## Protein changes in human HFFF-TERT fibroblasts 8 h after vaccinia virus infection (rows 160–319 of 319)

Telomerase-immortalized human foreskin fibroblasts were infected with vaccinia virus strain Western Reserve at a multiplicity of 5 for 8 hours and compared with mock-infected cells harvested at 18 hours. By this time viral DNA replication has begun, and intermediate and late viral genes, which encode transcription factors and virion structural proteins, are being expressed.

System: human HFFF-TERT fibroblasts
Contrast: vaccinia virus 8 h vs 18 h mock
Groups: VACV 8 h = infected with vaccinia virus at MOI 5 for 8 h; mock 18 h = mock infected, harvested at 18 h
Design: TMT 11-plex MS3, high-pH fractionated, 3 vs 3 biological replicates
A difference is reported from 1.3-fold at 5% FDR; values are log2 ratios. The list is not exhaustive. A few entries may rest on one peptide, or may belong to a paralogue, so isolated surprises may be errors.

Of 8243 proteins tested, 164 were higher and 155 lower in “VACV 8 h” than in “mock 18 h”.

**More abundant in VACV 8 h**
gene_name	protein_name	matched_species	log2_fold_change
OPG178	Thymidylate kinase	Vaccinia virus	+3.3
OPG055	Protein OPG055	Vaccinia virus	+3.3
OPG062	Phosphoprotein OPG062	Vaccinia virus	+3.3
OPG097	Protein OPG097	Vaccinia virus	+3.3
OPG130	39kDa core protein OPG130	Vaccinia virus	+3.3
OPG136	Major core protein OPG136 precursor	Vaccinia virus	+3.2
OPG163	Protein OPG163	Vaccinia virus	+3.2
OPG069	Protein OPG069	Vaccinia virus	+3.2
OPG176	Protein OPG176	Vaccinia virus	+3.2
OPG079	Protein OPG079	Vaccinia virus	+3.2
OPG048	Ribonucleoside-diphosphate reductase small chain	Vaccinia virus	+3.2
VACWR178	Protein A52	Vaccinia virus	+3.2
OPG144	Virion membrane protein OPG144 precursor	Vaccinia virus	+3.2
OPG187	B1 kinase	Vaccinia virus	+3.2
VACWR020	Protein C8	Vaccinia virus	+3.2
OPG070	Protein OPG070	Vaccinia virus	+3.2
OPG063	Poly(A) polymerase catalytic subunit	Vaccinia virus	+3.2
OPG133	Early transcription factor 82 kDa subunit	Vaccinia virus	+3.2
OPG056	Protein OPG056	Vaccinia virus	+3.2
OPG090	DNA-directed RNA polymerase 7 kDa subunit	Vaccinia virus	+3.2
OPG045	Apoptosis regulator OPG045	Vaccinia virus	+3.2
OPG075	Glutaredoxin-1	Vaccinia virus	+3.1
VACWR165	Protein A40	Vaccinia virus	+3.1
OPG116	Uracil-DNA glycosylase	Vaccinia virus	+3.1
OPG053	Entry-fusion complex associated protein OPG083	Vaccinia virus	+3.1
OPG190	Protein OPG190	Vaccinia virus	+3.1
OPG057	Envelope phospholipase OPG057	Vaccinia virus	+3.1
OPG071	DNA polymerase	Vaccinia virus	+3.1
OPG109	RNA polymerase-associated transcription-specificity factor RAP94	Vaccinia virus	+3.1
OPG108	Envelope protein OPG108	Vaccinia virus	+3.1
OPG054	Serine/threonine-protein kinase 2	Vaccinia virus	+3.0
OPG180	DNA ligase	Vaccinia virus	+3.0
OPG029	IFN signaling evasion protein OPG029	Vaccinia virus	+3.0
OPG118	Early transcription factor 70 kDa subunit	Vaccinia virus	+3.0
OPG085	Metalloendopeptidase OPG085	Vaccinia virus	+3.0
OPG174	3 beta-hydroxysteroid dehydrogenase/Delta 5-->4-isomerase	Vaccinia virus	+3.0
OPG123	Nucleoside triphosphatase I	Vaccinia virus	+3.0
OPG129	Major core protein OPG129	Vaccinia virus	+2.9
OPG157	Protein OPG157	Vaccinia virus	+2.9
OPG161	Protein OPG161	Vaccinia virus	+2.9
OPG175	Cu-Zn superoxide dismutase-like protein OPG175	Vaccinia virus	+2.9
OPG083	Core protease OPG083	Vaccinia virus	+2.9
OPG154	Protein OPG154	Vaccinia virus	+2.9
OPG170	Protein OPG170	Vaccinia virus	+2.9
p28	Truncated p28 protein	Vaccinia virus	+2.9
OPG074	Protein OPG074	Vaccinia virus	+2.9
OPG185	Protein OPG185	Vaccinia virus	+2.8
OPG024	OPG024 protein	Vaccinia virus	+2.8
OPG042	Virion nicking-joining enzyme	Vaccinia virus	+2.8
OPG119	DNA-directed RNA polymerase 18 kDa subunit	Vaccinia virus	+2.7
OPG208	Serine proteinase inhibitor 1	Vaccinia virus	+2.7
OPG128	Protein OPG128	Vaccinia virus	+2.7
OPG094	Entry-fusion complex protein OPG094	Vaccinia virus	+2.7
OPG001	Inactive chemokine-binding protein	Vaccinia virus	+2.7
OPG031	Protein C4	Vaccinia virus	+2.7
OPG067	Protein OPG067	Vaccinia virus	+2.7
VACWR173	Protein A47	Vaccinia virus	+2.7
OPG052	Protein OPG052	Vaccinia virus	+2.6
OPG038	Early protein OPG038	Vaccinia virus	+2.6
VACWR148	A-type inclusion protein A25	Vaccinia virus	+2.6
VACWR026	Kelch repeat protein C2	Vaccinia virus	+2.6
OPG068	Protein OPG068	Vaccinia virus	+2.5
OPG111	DNA topoisomerase 1B	Vaccinia virus	+2.4
OPG153	Envelop protein OPG153	Vaccinia virus	+2.4
KBTB1	Kelch repeat and BTB domain-containing protein A55	Vaccinia virus	+2.4
OPG019	Pro-Viral epidermal growth factor	Vaccinia virus	+2.2
OPG171	Profilin	Vaccinia virus	+2.2
OPG091	Protein OPG091	Vaccinia virus	+2.2
OPG193	Soluble interferon gamma receptor OPG193	Vaccinia virus	+2.2
EGR1	Early growth response protein 1	Homo sapiens	+2.0
OPG143	Virion membrane protein OPG143	Vaccinia virus	+1.6
DISC1	Disrupted in schizophrenia 1 protein	Homo sapiens	+1.6
PTGS2	Prostaglandin G/H synthase 2	Homo sapiens	+1.5
TNFRSF10D	Tumor necrosis factor receptor superfamily member 10D	Homo sapiens	+1.4
TNFRSF12A	Tumor necrosis factor receptor superfamily member 12A	Homo sapiens	+0.9
HMCN1	Hemicentin-1	Homo sapiens	+0.7
JUNB	Transcription factor JunB	Homo sapiens	+0.6
ARF6	ADP-ribosylation factor 6	Homo sapiens	+0.6
SPRY4	Protein sprouty homolog 4	Homo sapiens	+0.6
SLC2A3	Solute carrier family 2, facilitated glucose transporter member 3	Homo sapiens	+0.5
FOSL2	Fos-related antigen 2	Homo sapiens	+0.5
CLEC3B	Tetranectin	Homo sapiens	+0.5
GYG1	Glycogenin-1	Homo sapiens	+0.4
RASSF1	Ras association domain-containing protein 1	Homo sapiens	+0.4

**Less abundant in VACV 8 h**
symbol	protein_name	log2_fold_change
EPHB2	Ephrin type-B receptor 2	-0.6
EPHB3	Ephrin type-B receptor 3	-0.6
APP	Amyloid-beta precursor protein	-0.6
PDCD4	Programmed cell death protein 4	-0.6
TXNIP	Thioredoxin-interacting protein	-0.6
ZNFX1	NFX1-type zinc finger-containing protein 1	-0.6
ZFP36L1	mRNA decay activator protein ZFP36L1	-0.6
COL6A1	Collagen alpha-1(VI) chain	-0.6
MMP2	72 kDa type IV collagenase	-0.6
CALCOCO2	Calcium-binding and coiled-coil domain-containing protein 2	-0.6
CD248	Endosialin	-0.6
NR3C1	Glucocorticoid receptor	-0.6
TMEM119	Transmembrane protein 119	-0.6
CXCL12	Stromal cell-derived factor 1	-0.6
PJA2	E3 ubiquitin-protein ligase Praja-2	-0.6
LONP2	Lon protease homolog 2, peroxisomal	-0.6
PHYH	Phytanoyl-CoA dioxygenase, peroxisomal	-0.6
THBS1	Thrombospondin-1	-0.6
SDC4	Syndecan-4	-0.6
FOXP1	Forkhead box protein P1	-0.6
LOXL1	Lysyl oxidase homolog 1	-0.6
PTN	Pleiotrophin	-0.6
IRF9	Interferon regulatory factor 9	-0.6
GPC6	Glypican-6	-0.6
SOX6	Transcription factor SOX-6	-0.6
TSEN34	tRNA-splicing endonuclease subunit Sen34	-0.5
CDR2	Cerebellar degeneration-related protein 2	-0.5
MAP2K7	Dual specificity mitogen-activated protein kinase kinase 7	-0.5
ASB8	Ankyrin repeat and SOCS box protein 8	-0.5
EPHA2	Ephrin type-A receptor 2	-0.5
TSPAN5	Tetraspanin-5	-0.5
ZC3HAV1	Zinc finger CCCH-type antiviral protein 1	-0.5
MTCL2	Microtubule cross-linking factor 2	-0.5
MORF4L1	Mortality factor 4-like protein 1	-0.5
VASN	Vasorin	-0.5
NID2	Nidogen-2	-0.5
CKS1B	Cyclin-dependent kinases regulatory subunit 1	-0.5
VANGL1	Vang-like protein 1	-0.5
FSTL1	Follistatin-related protein 1	-0.5
CDH11	Cadherin-11	-0.5
CREBBP	CREB-binding protein	-0.5
MCL1	Induced myeloid leukemia cell differentiation protein Mcl-1	-0.5
CD81	CD81 antigen	-0.5
CEP152	Centrosomal protein of 152 kDa	-0.5
AXL	Tyrosine-protein kinase receptor UFO	-0.5
ALPK2	Alpha-protein kinase 2	-0.5
SIVA1	Apoptosis regulatory protein Siva	-0.5
USP22	Ubiquitin carboxyl-terminal hydrolase 22	-0.5
HLA-C	HLA class I histocompatibility antigen, C alpha chain	-0.5
PTPRK	Receptor-type tyrosine-protein phosphatase kappa	-0.5
LBH	Protein LBH	-0.5
BTBD2	BTB/POZ domain-containing protein 2	-0.4
MEA1	Male-enhanced antigen 1	-0.4
KHNYN	Protein KHNYN	-0.4
NRP1	Neuropilin-1	-0.4
PTPRS	Receptor-type tyrosine-protein phosphatase S	-0.4
EFNB2	Ephrin-B2	-0.4
TNIP1	TNFAIP3-interacting protein 1	-0.4
FZD2	Frizzled-2	-0.4
CDC25C	M-phase inducer phosphatase 3	-0.4
STAT2	Signal transducer and activator of transcription 2	-0.4
F2R	Proteinase-activated receptor 1	-0.4
ZNHIT2	Zinc finger HIT domain-containing protein 2	-0.4
NBR1	Next to BRCA1 gene 1 protein	-0.4
CDC42EP2	Cdc42 effector protein 2	-0.4
NOTCH2	Neurogenic locus notch homolog protein 2	-0.4
MVD	Diphosphomevalonate decarboxylase	-0.4
IFT80	Intraflagellar transport protein 80 homolog	-0.4
MRTFA	Myocardin-related transcription factor A	-0.4
FST	Follistatin	-0.4
EGFR	Epidermal growth factor receptor	-0.4
ROBO1	Roundabout homolog 1	-0.4
ATP6AP2	Renin receptor	-0.4
TCF12	Transcription factor 12	-0.4
BCAM	Basal cell adhesion molecule	-0.4
OBSL1	Obscurin-like protein 1	-0.4